# phosphoglucomutase (alpha-D-glucose-1,6-bisphosphate-dependent) (CHLRE_03g144707v5) in Chlamydomonas reinhardtii

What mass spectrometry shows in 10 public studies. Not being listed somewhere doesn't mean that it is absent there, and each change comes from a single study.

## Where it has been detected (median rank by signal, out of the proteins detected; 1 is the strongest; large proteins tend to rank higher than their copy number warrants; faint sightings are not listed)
cultured cells; rank 1400 of 2800 (9 studies, middle half 1200 to 1700)

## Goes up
Chlamydomonas reinhardtii cells grown photoautotrophically in TP medium (strains CC-124, CC-125 and CC-4375 IFT46::YFP); high light for 24 h vs normal light: 7.8x (n=12)
Chlamydomonas reinhardtii CC-4349 cells grown photoautotrophically; very low CO2 (24 h) vs high CO2, in wild type: 1.8x (n=6)

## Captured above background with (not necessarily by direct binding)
anti-HA pull-downs of plastid ribosomes (uL5c-HA) from Chlamydomonas reinhardtii CC-1690 cells vs anti-HA pull-downs from Chlamydomonas reinhardtii CC-1690 cells without HA-tagged protein; uL5c-HA pull-down vs untagged control, both at 25 °C: quantified only in L5-HA 25C (n=3)